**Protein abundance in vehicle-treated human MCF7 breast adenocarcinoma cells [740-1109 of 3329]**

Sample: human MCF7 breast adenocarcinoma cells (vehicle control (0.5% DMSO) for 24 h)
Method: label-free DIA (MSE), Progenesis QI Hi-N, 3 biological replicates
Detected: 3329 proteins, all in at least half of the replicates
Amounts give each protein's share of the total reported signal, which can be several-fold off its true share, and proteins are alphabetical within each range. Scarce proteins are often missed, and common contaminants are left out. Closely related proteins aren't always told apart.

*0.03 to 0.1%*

| gene | accession | protein name |
| --- | --- | --- |
| SLC6A14 | Q9UN76 | Sodium- and chloride-dependent neutral and basic amino acid transporter B(0+) |
| SPATA31F3 | A6NFA0 | Protein SPATA31F3 |

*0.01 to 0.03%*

| symbol | accession | description |
| --- | --- | --- |
| ABLIM2 | Q6H8Q1 | Actin-binding LIM protein 2 |
| ACAA1 | P09110 | 3-ketoacyl-CoA thiolase, peroxisomal |
| ACAD9 | Q9H845 | Complex I assembly factor ACAD9, mitochondrial |
| ACAP2 | Q15057 | Arf-GAP with coiled-coil, ANK repeat and PH domain-containing protein 2 |
| ACAT2 | Q9BWD1 | Acetyl-CoA acetyltransferase, cytosolic |
| ACIN1 | Q9UKV3 | Apoptotic chromatin condensation inducer in the nucleus |
| ACP1 | P24666 | Low molecular weight phosphotyrosine protein phosphatase |
| ACTL6A | O96019 | Actin-like protein 6A |
| ACTR1A | P61163 | Alpha-centractin |
| ADAMTSL1 | Q8N6G6 | ADAMTS-like protein 1 |
| ADAMTSL3 | P82987 | ADAMTS-like protein 3 |
| ADCY10 | Q96PN6 | Adenylate cyclase type 10 |
| ADK | P55263 | Adenosine kinase |
| ADRM1 | Q16186 | Proteasomal ubiquitin receptor ADRM1 |
| AGR3 | Q8TD06 | Anterior gradient protein 3 |
| AK1 | P00568 | Adenylate kinase isoenzyme 1 |
| AK2 | P54819 | Adenylate kinase 2, mitochondrial |
| AKR1A1 | P14550 | Aldo-keto reductase family 1 member A1 |
| ALDH5A1 | P51649 | Succinate-semialdehyde dehydrogenase, mitochondrial |
| ANKRD12 | Q6UB98 | Ankyrin repeat domain-containing protein 12 |
| ANKRD36 | A6QL64 | Ankyrin repeat domain-containing protein 36A |
| ANP32E | Q9BTT0 | Acidic leucine-rich nuclear phosphoprotein 32 family member E |
| ANXA4 | P09525 | Annexin A4 |
| AP1S1/AP1S2 | P61966 | AP-1 complex subunit sigma-1A |
| AP2A1 | O95782 | AP-2 complex subunit alpha-1 |
| APAF1 | O14727 | Apoptotic protease-activating factor 1 |
| APOE | P02649 | Apolipoprotein E |
| ARMC3 | Q5W041 | Armadillo repeat-containing protein 3 |
| ASAH2 | Q9NR71 | Neutral ceramidase |
| ASS1 | P00966 | Argininosuccinate synthase |
| ATAD3C | Q5T2N8 | ATPase family AAA domain-containing protein 3C |
| ATAD5 | Q96QE3 | ATPase family AAA domain-containing protein 5 |
| ATG7 | O95352 | Ubiquitin-like modifier-activating enzyme ATG7 |
| ATP1B1 | P05026 | Sodium/potassium-transporting ATPase subunit beta-1 |
| ATP5F1C | P36542 | ATP synthase F(1) complex subunit gamma, mitochondrial |
| ATP6V0D1 | P61421 | V-type proton ATPase subunit d 1 |
| ATP6V1B2 | P21281 | V-type proton ATPase subunit B, brain isoform |
| BAZ2B | Q9UIF8 | Bromodomain adjacent to zinc finger domain protein 2B |
| BPNT1 | O95861 | 3'(2'),5'-bisphosphate nucleotidase 1 |
| BRSK2 | Q8IWQ3 | Serine/threonine-protein kinase BRSK2 |
| BTF3L4 | Q96K17 | Transcription factor BTF3 homolog 4 |
| BUB3 | O43684 | Mitotic checkpoint protein BUB3 |
| CAPN8 | A6NHC0 | Calpain-8 |
| CAPZA2 | P47755 | F-actin-capping protein subunit alpha-2 |
| CARD11 | Q9BXL7 | Caspase recruitment domain-containing protein 11 |
| CATSPERG | Q6ZRH7 | Cation channel sperm-associated auxiliary subunit gamma |
| CCAR2 | Q8N163 | Cell cycle and apoptosis regulator protein 2 |
| CCDC178 | Q5BJE1 | Coiled-coil domain-containing protein 178 |
| CCDC88A | Q3V6T2 | Girdin |
| CCDC90B | Q9GZT6 | Coiled-coil domain-containing protein 90B, mitochondrial |
| CCNB3 | Q8WWL7 | G2/mitotic-specific cyclin-B3 |
| CD9 | P21926 | CD9 antigen |
| CDK1 | P06493 | Cyclin-dependent kinase 1 |
| CEACAM6 | P40199 | Cell adhesion molecule CEACAM6 |
| CEP120 | Q8N960 | Centrosomal protein of 120 kDa |
| CEP250 | H7C0P0 | Centrosome-associated protein CEP250 |
| CFAP43 | Q8NDM7 | Cilia- and flagella-associated protein 43 |
| CFH | P08603 | Complement factor H |
| CHCHD3 | Q9NX63 | MICOS complex subunit MIC19 |
| CHD1L | Q86WJ1 | Chromodomain-helicase-DNA-binding protein 1-like |
| CHLSN | Q9BRJ6 | Protein cholesin |
| CKAP5 | Q14008 | Cytoskeleton-associated protein 5 |
| CLINT1 | Q14677 | Clathrin interactor 1 |
| CMPK1 | P30085 | UMP-CMP kinase |
| CNDP2 | Q96KP4 | Cytosolic non-specific dipeptidase |
| COIL | P38432 | Coilin |
| COMT | P21964 | Catechol O-methyltransferase |
| COPE | O14579 | Coatomer subunit epsilon |
| COPS4 | Q9BT78 | COP9 signalosome complex subunit 4 |
| CORO1A | P31146 | Coronin-1A |
| CORO1C | Q9ULV4 | Coronin-1C |
| CRB1 | P82279 | Protein crumbs homolog 1 |
| CRKL | P46109 | Crk-like protein |
| CSK | P41240 | Tyrosine-protein kinase CSK |
| CTNND1 | O60716 | Catenin delta-1 |
| CTPS1 | P17812 | CTP synthase 1 |
| CTSA | P10619 | Lysosomal protective protein |
| CTTNBP2 | Q8WZ74 | Cortactin-binding protein 2 |
| CUL2 | Q13617 | Cullin-2 |
| CUTA | O60888 | Protein CutA |
| CYFIP2 | Q96F07 | Cytoplasmic FMR1-interacting protein 2 |
| CYP2C18 | P33260 | Cytochrome P450 2C18 |
| CYRIB/CYRIA | Q9NUQ9 | CYFIP-related Rac1 interactor B |
| DARS1 | P14868 | Aspartate--tRNA ligase, cytoplasmic |
| DCAF8 | Q5TAQ9 | DDB1- and CUL4-associated factor 8 |
| DCTN2 | Q13561 | Dynactin subunit 2 |
| DDX42 | Q86XP3 | ATP-dependent RNA helicase DDX42 |
| DDX46 | Q7L014 | Probable ATP-dependent RNA helicase DDX46 |
| DEPTOR | Q8TB45 | DEP domain-containing mTOR-interacting protein |
| DHX57 | Q6P158 | Putative ATP-dependent RNA helicase DHX57 |
| DLST | P36957 | Dihydrolipoyllysine-residue succinyltransferase component of 2-oxoglutarate dehydrogenase complex, mitochondrial |
| DMD | A0A5H1ZRP9 | Dystrophin |
| DNAAF10 | Q96MX6 | Dynein axonemal assembly factor 10 |
| DNAH14 | A0A1W2PR53 | Dynein heavy chain 14_ axonemal |
| DNAJB12 | Q9NXW2 | DnaJ homolog subfamily B member 12 |
| DNM1 | Q05193 | Dynamin-1 |
| DNMT1 | P26358 | DNA (cytosine-5)-methyltransferase 1 |
| DNPEP | Q9ULA0 | Aspartyl aminopeptidase |
| DOK3 | Q7L591 | Docking protein 3 |
| DONSON | Q9NYP3 | Protein downstream neighbor of Son |
| DPP8 | Q6V1X1 | Dipeptidyl peptidase 8 |
| DPYSL2 | Q16555 | Dihydropyrimidinase-related protein 2 |
| DRG1 | Q9Y295 | Developmentally-regulated GTP-binding protein 1 |
| DYNC1H1 | A0A2R8Y706 | Cytoplasmic dynein 1 heavy chain 1 |
| DYNC1LI1 | Q9Y6G9 | Cytoplasmic dynein 1 light intermediate chain 1 |
| EEF1E1 | O43324 | Eukaryotic translation elongation factor 1 epsilon-1 |
| EFTUD2 | Q15029 | 116 kDa U5 small nuclear ribonucleoprotein component |
| EHD3 | Q9NZN3 | EH domain-containing protein 3 |
| EIF2B1 | Q14232 | Translation initiation factor eIF2B subunit alpha |
| EIF3G | O75821 | Eukaryotic translation initiation factor 3 subunit G |
| EIF3J | O75822 | Eukaryotic translation initiation factor 3 subunit J |
| EIF4B | P23588 | Eukaryotic translation initiation factor 4B |
| EIF4E | P06730 | Eukaryotic translation initiation factor 4E |
| EIF5A2 | Q9GZV4 | Eukaryotic translation initiation factor 5A-2 |
| ELAVL1 | Q15717 | ELAV-like protein 1 |
| EMC3 | Q9P0I2 | ER membrane protein complex subunit 3 |
| EMD | P50402 | Emerin |
| ERBB2 | P04626 | Receptor tyrosine-protein kinase erbB-2 |
| ERLIN1 | O75477 | Erlin-1 |
| ERLIN2 | O94905 | Erlin-2 |
| ERO1B | Q86YB8 | ERO1-like protein beta |
| ESRP1 | Q6NXG1 | Epithelial splicing regulatory protein 1 |
| EWSR1 | Q01844 | RNA-binding protein EWS |
| EXD2 | Q9NVH0 | Exonuclease 3'-5' domain-containing protein 2 |
| EXOSC2 | Q13868 | Exosome complex component RRP4 |
| F11R | Q9Y624 | Junctional adhesion molecule A |
| FAM135B | Q49AJ0 | Protein FAM135B |
| FAM91A1 | Q658Y4 | Protein FAM91A1 |
| FARSB | Q9NSD9 | Phenylalanine--tRNA ligase beta subunit |
| FBXW11 | Q9UKB1 | F-box/WD repeat-containing protein 11 |
| FERMT2 | Q96AC1 | Fermitin family homolog 2 |
| FMO3 | P31513 | Flavin-containing monooxygenase 3 |
| FUT8 | Q9BYC5 | Alpha-(1,6)-fucosyltransferase |
| GALK1 | P51570 | Galactokinase |
| GALNT5 | Q7Z7M9 | Polypeptide N-acetylgalactosaminyltransferase 5 |
| GANAB | Q14697 | Neutral alpha-glucosidase AB |
| GART | P22102 | Trifunctional purine biosynthetic protein adenosine-3 |
| GBP5 | Q96PP8 | Guanylate-binding protein 5 |
| GFUS | Q13630 | GDP-L-fucose synthase |
| GIPC1 | O14908 | PDZ domain-containing protein GIPC1 |
| GLA | P06280 | Alpha-galactosidase A |
| GLOD4 | Q9HC38 | Glyoxalase domain-containing protein 4 |
| GLRX3 | O76003 | Glutaredoxin-3 |
| GMPPA | Q96IJ6 | Mannose-1-phosphate guanylyltransferase regulatory subunit alpha |
| GNA13 | Q14344 | Guanine nucleotide-binding protein subunit alpha-13 |
| GNAI3 | P08754 | Guanine nucleotide-binding protein G(i) subunit alpha-3 |
| GNB1 | P62873 | Guanine nucleotide-binding protein G(I)/G(S)/G(T) subunit beta-1 |
| GNG10 | P50151 | Guanine nucleotide-binding protein G(I)/G(S)/G(O) subunit gamma-10 |
| GOLGA6L2 | Q8N9W4 | Golgin subfamily A member 6-like protein 2 |
| GORASP2 | Q9H8Y8 | Golgi reassembly-stacking protein 2 |
| GPD1L | Q8N335 | Glycerol-3-phosphate dehydrogenase 1-like protein |
| GRID2IP | A4D2P6 | Delphilin |
| GRN | P28799 | Progranulin |
| GRPEL1 | Q9HAV7 | GrpE protein homolog 1, mitochondrial |
| GRSF1 | Q12849 | G-rich sequence factor 1 |
| GTF3C5 | Q9Y5Q8 | General transcription factor 3C polypeptide 5 |
| HAUS5 | O94927 | HAUS augmin-like complex subunit 5 |
| HDGF | P51858 | Hepatoma-derived growth factor |
| HEATR6 | Q6AI08 | HEAT repeat-containing protein 6 |
| HERC4 | Q5GLZ8 | Probable E3 ubiquitin-protein ligase HERC4 |
| HEXA | P06865 | Beta-hexosaminidase subunit alpha |
| HEXB | P07686 | Beta-hexosaminidase subunit beta |
| HFM1 | A2PYH4 | Probable ATP-dependent DNA helicase HFM1 |
| HIBADH | P31937 | 3-hydroxyisobutyrate dehydrogenase, mitochondrial |
| HINT1 | P49773 | Adenosine 5'-monophosphoramidase HINT1 |
| HIP1 | O00291 | Huntingtin-interacting protein 1 |
| HMOX2 | P30519 | Heme oxygenase 2 |
| HNRNPH3 | P31942 | Heterogeneous nuclear ribonucleoprotein H3 |
| HSPA4 | P34932 | Heat shock 70 kDa protein 4 |
| HTATSF1 | O43719 | 17S U2 SnRNP complex component HTATSF1 |
| IARS2 | Q9NSE4 | Isoleucine--tRNA ligase, mitochondrial |
| IDH3B | O43837 | Isocitrate dehydrogenase [NAD] subunit beta, mitochondrial |
| IFT81 | Q8WYA0 | Intraflagellar transport protein 81 homolog |
| IPO7 | O95373 | Importin-7 |
| IQGAP2 | Q13576 | Ras GTPase-activating-like protein IQGAP2 |
| ITGAE | P38570 | Integrin alpha-E |
| ITGB4 | P16144 | Integrin beta-4 |
| ITIH5 | Q86UX2 | Inter-alpha-trypsin inhibitor heavy chain H5 |
| ITSN1/C10orf67 | Q15811 | Intersectin-1 |
| KATNAL1 | Q9BW62 | Katanin p60 ATPase-containing subunit A-like 1 |
| KHDRBS1/KHDRBS2 | Q07666 | KH domain-containing, RNA-binding, signal transduction-associated protein 1 |
| KIAA0319 | Q5VV43 | Dyslexia-associated protein KIAA0319 |
| KIF27 | Q86VH2 | Kinesin-like protein KIF27 |
| KLC1 | Q07866 | Kinesin light chain 1 |
| KTN1 | Q86UP2 | Kinectin |
| LCK | P06239 | Tyrosine-protein kinase Lck |
| LILRA1 | O75019 | Leukocyte immunoglobulin-like receptor subfamily A member 1 |
| LIN7B | Q9HAP6 | Protein lin-7 homolog B |
| LPCAT1 | Q8NF37 | Lysophosphatidylcholine acyltransferase 1 |
| LRRC41 | Q15345 | Leucine-rich repeat-containing protein 41 |
| LRRC71 | Q8N4P6 | Leucine-rich repeat-containing protein 71 |
| LSM2 | Q9Y333 | U6 snRNA-associated Sm-like protein LSm2 |
| LSS | P48449 | Lanosterol synthase |
| LTA4H | P09960 | Leukotriene A-4 hydrolase |
| LUC7L3 | O95232 | Luc7-like protein 3 |
| MAN2B1 | O00754 | Lysosomal alpha-mannosidase |
| MAP3K9 | P80192 | Mitogen-activated protein kinase kinase kinase 9 |
| MARS2 | Q96GW9 | Methionine--tRNA ligase, mitochondrial |
| MCCC1 | Q96RQ3 | Methylcrotonoyl-CoA carboxylase subunit alpha, mitochondrial |
| MCM4 | P33991 | DNA replication licensing factor MCM4 |
| MCM5 | P33992 | DNA replication licensing factor MCM5 |
| ME1 | P48163 | NADP-dependent malic enzyme |
| MICAL1 | Q8TDZ2 | [F-actin]-monooxygenase MICAL1 |
| MICOS13 | Q5XKP0 | MICOS complex subunit MIC13 |
| MOGS | Q13724 | Mannosyl-oligosaccharide glucosidase |
| MPP4 | Q96JB8 | MAGUK p55 subfamily member 4 |
| MROH2A | A6NES4 | Maestro heat-like repeat-containing protein family member 2A |
| MSI2 | Q96DH6 | RNA-binding protein Musashi homolog 2 |
| MTBP | Q96DY7 | Mdm2-binding protein |
| MTX2 | O75431 | Metaxin-2 |
| MYH10 | P35580 | Myosin-10 |
| MYH14 | Q7Z406 | Myosin-14 |
| MYH4 | Q9Y623 | Myosin-4 |
| MYH7B | A7E2Y1 | Myosin-7B |
| MYO1C | O00159 | Unconventional myosin-Ic |
| NARS1 | O43776 | Asparagine--tRNA ligase, cytoplasmic |
| NCAPD2 | Q15021 | Condensin complex subunit 1 |
| NEBL | O76041 | Nebulette |
| NIT2 | Q9NQR4 | Omega-amidase NIT2 |
| NNT | Q13423 | NAD(P) transhydrogenase, mitochondrial |
| NOP58 | Q9Y2X3 | Nucleolar protein 58 |
| NRAS | P01111 | GTPase NRas |
| OSTC | Q9NRP0 | Oligosaccharyltransferase complex subunit OSTC |
| PABPC4 | Q13310 | Polyadenylate-binding protein 4 |
| PAK2 | Q13177 | Serine/threonine-protein kinase PAK 2 |
| PAPLN | O95428 | Papilin |
| PARP1 | P09874 | Poly [ADP-ribose] polymerase 1 |
| PCIF1 | Q9H4Z3 | mRNA (2'-O-methyladenosine-N(6)-)-methyltransferase |
| PDS5A | Q29RF7 | Sister chromatid cohesion protein PDS5 homolog A |
| PDXK | O00764 | Pyridoxal kinase |
| PFDN5 | Q99471 | Prefoldin subunit 5 |
| PGRMC2 | O15173 | Membrane-associated progesterone receptor component 2 |
| PHKG2 | P15735 | Phosphorylase b kinase gamma catalytic chain, liver/testis isoform |
| PHPT1 | Q9NRX4 | 14 kDa phosphohistidine phosphatase |
| PITPNA | Q00169 | Phosphatidylinositol transfer protein alpha isoform |
| PKP3 | Q9Y446 | Plakophilin-3 |
| PLCE1 | A0A6Q8PGT4 | Phosphoinositide phospholipase C |
| PLD1 | Q13393 | Phospholipase D1 |
| PLEKHA7 | Q6IQ23 | Pleckstrin homology domain-containing family A member 7 |
| PMM2 | O15305 | Phosphomannomutase 2 |
| PMPCA | Q10713 | Mitochondrial-processing peptidase subunit alpha |
| PNPT1 | Q8TCS8 | Polyribonucleotide nucleotidyltransferase 1, mitochondrial |
| PODXL | O00592 | Podocalyxin |
| POLR3A | O14802 | DNA-directed RNA polymerase III subunit RPC1 |
| POP1 | Q99575 | Ribonucleases P/MRP protein subunit POP1 |
| POR | P16435 | NADPH--cytochrome P450 reductase |
| PPA2 | Q9H2U2 | Inorganic pyrophosphatase 2, mitochondrial |
| PRMT5 | O14744 | Protein arginine N-methyltransferase 5 |
| PRPF31 | Q8WWY3 | U4/U6 small nuclear ribonucleoprotein Prp31 |
| PRPF6 | O94906 | Pre-mRNA-processing factor 6 |
| PRXL2A | Q9BRX8 | Peroxiredoxin-like 2A |
| PSMC5 | P62195 | 26S proteasome regulatory subunit 8 |
| PSMD4 | P55036 | 26S proteasome non-ATPase regulatory subunit 4 |
| PYCARD | Q9ULZ3 | Apoptosis-associated speck-like protein containing a CARD |
| PYGM | P11217 | Glycogen phosphorylase, muscle form |
| PYM1 | Q9BRP8 | Partner of Y14 and mago |
| QARS1 | P47897 | Glutamine--tRNA ligase |
| QRICH1 | Q2TAL8 | Transcriptional regulator QRICH1 |
| RAB27B | O00194 | Ras-related protein Rab-27B |
| RAB3D | O95716 | Ras-related protein Rab-3D |
| RAC1/RAC2 | P63000 | Ras-related C3 botulinum toxin substrate 1 |
| RAP2B | P61225 | Ras-related protein Rap-2b |
| RASGRP3 | Q8IV61 | Ras guanyl-releasing protein 3 |
| RAVER1 | A0A087WZ13 | Ribonucleoprotein PTB-binding 1 |
| RBM39 | Q14498 | RNA-binding protein 39 |
| RBM8A | Q9Y5S9 | RNA-binding protein 8A |
| RELA | Q04206 | Transcription factor p65 |
| RHOJ | Q9H4E5 | Rho-related GTP-binding protein RhoJ |
| RIPOR1 | Q6ZS17 | Rho family-interacting cell polarization regulator 1 |
| RMDN1 | Q96DB5 | Regulator of microtubule dynamics protein 1 |
| RNPS1 | Q15287 | RNA-binding protein with serine-rich domain 1 |
| RO60 | P10155 | RNA-binding protein RO60 |
| RPL10A | P62906 | Large ribosomal subunit protein uL1 |
| RPS15 | P62841 | Small ribosomal subunit protein uS19 |
| RPS20 | P60866 | Small ribosomal subunit protein uS10 |
| RRM2 | P31350 | Ribonucleoside-diphosphate reductase subunit M2 |
| RRS1 | Q15050 | Ribosome biogenesis regulatory protein homolog |
| RUVBL2 | Q9Y230 | RuvB-like 2 |
| S100A14 | Q9HCY8 | Protein S100-A14 |
| SAMD9 | Q5K651 | Sterile alpha motif domain-containing protein 9 |
| SAMHD1 | Q9Y3Z3 | Deoxynucleoside triphosphate triphosphohydrolase SAMHD1 |
| SAMM50 | Q9Y512 | Sorting and assembly machinery component 50 homolog |
| SCRIB | Q14160 | Protein scribble homolog |
| SEC23B | Q15437 | Protein transport protein Sec23B |
| SEC63 | Q9UGP8 | Translocation protein SEC63 homolog |
| SEL1L | Q9UBV2 | Protein sel-1 homolog 1 |
| SERPINB1 | P30740 | Leukocyte elastase inhibitor |
| SEZ6 | Q53EL9 | Seizure protein 6 homolog |
| SF3A1 | Q15459 | Splicing factor 3A subunit 1 |
| SF3B2 | Q13435 | Splicing factor 3B subunit 2 |
| SH3BGRL | O75368 | Adapter SH3BGRL |
| SH3GLB2 | Q9NR46 | Endophilin-B2 |
| SH3TC2 | Q8TF17 | SH3 domain and tetratricopeptide repeat-containing protein 2 |
| SHANK3 | Q9BYB0 | SH3 and multiple ankyrin repeat domains protein 3 |
| SIPA1L3 | O60292 | Signal-induced proliferation-associated 1-like protein 3 |
| SLC25A13 | Q9UJS0 | Electrogenic aspartate/glutamate antiporter SLC25A13, mitochondrial |
| SLC25A31 | Q9H0C2 | ADP/ATP translocase 4 |
| SLC8A3 | P57103 | Sodium/calcium exchanger 3 |
| SLC9A4 | Q6AI14 | Sodium/hydrogen exchanger 4 |
| SMAP | O00193 | Small acidic protein |
| SMC3 | Q9UQE7 | Structural maintenance of chromosomes protein 3 |
| SNRPB2 | P08579 | U2 small nuclear ribonucleoprotein B'' |
| SNRPD2 | P62316 | Small nuclear ribonucleoprotein Sm D2 |
| SNX1 | Q13596 | Sorting nexin-1 |
| SNX2 | O60749 | Sorting nexin-2 |
| SNX5 | Q9Y5X3 | Sorting nexin-5 |
| SPTBN1 | F8W6C1 | Spectrin beta chain_ non-erythrocytic 1 |
| SREK1 | E5RFV3 | Splicing regulatory glutamine/lysine-rich protein 1 |
| SRGAP3 | O43295 | SLIT-ROBO Rho GTPase-activating protein 3 |
| SRI | P30626 | Sorcin |
| SRP54 | P61011 | Signal recognition particle subunit SRP54 |
| SRP72 | O76094 | Signal recognition particle subunit SRP72 |
| SRRM1 | Q8IYB3 | Serine/arginine repetitive matrix protein 1 |
| SRRT | Q9BXP5 | Serrate RNA effector molecule homolog |
| SSUH2 | Q9Y2M2 | Protein SSUH2 homolog |
| ST13P5 | Q8NFI4 | Putative protein FAM10A5 |
| STUB1 | Q9UNE7 | E3 ubiquitin-protein ligase CHIP |
| SULT2B1 | O00204 | Sulfotransferase 2B1 |
| SUPT16H | Q9Y5B9 | FACT complex subunit SPT16 |
| SUPT5H | O00267 | Transcription elongation factor SPT5 |
| SYCP1 | Q15431 | Synaptonemal complex protein 1 |
| SYCP2 | Q9BX26 | Synaptonemal complex protein 2 |
| TAF15 | Q92804 | TATA-binding protein-associated factor 2N |
| TAOK1 | Q7L7X3 | Serine/threonine-protein kinase TAO1 |
| TARDBP | Q13148 | TAR DNA-binding protein 43 |
| TBCB | Q99426 | Tubulin-folding cofactor B |
| TCOF1 | Q13428 | Treacle protein |
| THEM6 | Q8WUY1 | Protein THEM6 |
| TIAM1 | Q13009 | Rho guanine nucleotide exchange factor TIAM1 |
| TMED2 | Q15363 | Transmembrane emp24 domain-containing protein 2 |
| TMED4 | Q7Z7H5 | Transmembrane emp24 domain-containing protein 4 |
| TMOD3 | Q9NYL9 | Tropomodulin-3 |
| TNPO3 | Q9Y5L0 | Transportin-3 |
| TOMM70 | O94826 | Mitochondrial import receptor subunit TOM70 |
| TOP1 | P11387 | DNA topoisomerase 1 |
| TOR1A | O14656 | Torsin-1A |
| TPBG | Q13641 | Trophoblast glycoprotein |
| TPP2 | P29144 | Tripeptidyl-peptidase 2 |
| TUBB3 | Q13509 | Tubulin beta-3 chain |
| TXNRD1 | Q16881 | Thioredoxin reductase 1, cytoplasmic |
| UBA2 | Q9UBT2 | SUMO-activating enzyme subunit 2 |
| UBFD1 | O14562 | Ubiquitin domain-containing protein UBFD1 |
| UGGT1 | Q9NYU2 | UDP-glucose:glycoprotein glucosyltransferase 1 |
| UMPS | P11172 | Uridine 5'-monophosphate synthase |
| USP14 | P54578 | Ubiquitin carboxyl-terminal hydrolase 14 |
| USP15 | Q9Y4E8 | Ubiquitin carboxyl-terminal hydrolase 15 |
| USP53 | Q70EK8 | Ubiquitin carboxyl-terminal hydrolase 53 |
| USP7 | Q93009 | Ubiquitin carboxyl-terminal hydrolase 7 |
| UTP15 | Q8TED0 | U3 small nucleolar RNA-associated protein 15 homolog |
| VAMP8 | Q9BV40 | Vesicle-associated membrane protein 8 |
| VARS1 | P26640 | Valine--tRNA ligase |
| VASP | P50552 | Vasodilator-stimulated phosphoprotein |
| VAT1 | Q99536 | Synaptic vesicle membrane protein VAT-1 homolog |
| VCAN | E9PF17 | Versican core protein |
| VPS35 | Q96QK1 | Vacuolar protein sorting-associated protein 35 |
| VPS41 | P49754 | Vacuolar protein sorting-associated protein 41 homolog |
| VPS51 | Q9UID3 | Vacuolar protein sorting-associated protein 51 homolog |
| WDPCP | O95876 | WD repeat-containing and planar cell polarity effector protein fritz homolog |
| WDR35 | Q9P2L0 | WD repeat-containing protein 35 |
| XPOT | O43592 | Exportin-T |
| XRN2 | Q9H0D6 | 5'-3' exoribonuclease 2 |
| ZKSCAN5 | Q9Y2L8 | Zinc finger protein with KRAB and SCAN domains 5 |
| ZNF106 | Q9H2Y7 | Zinc finger protein 106 |
| ZNF136 | P52737 | Zinc finger protein 136 |
| ZNF512B | Q96KM6 | Zinc finger protein 512B |
| ZNF618 | Q5T7W0 | Zinc finger protein 618 |
| ZNF821 | O75541 | Zinc finger protein 821 |
| ZSWIM3 | Q96MP5 | Zinc finger SWIM domain-containing protein 3 |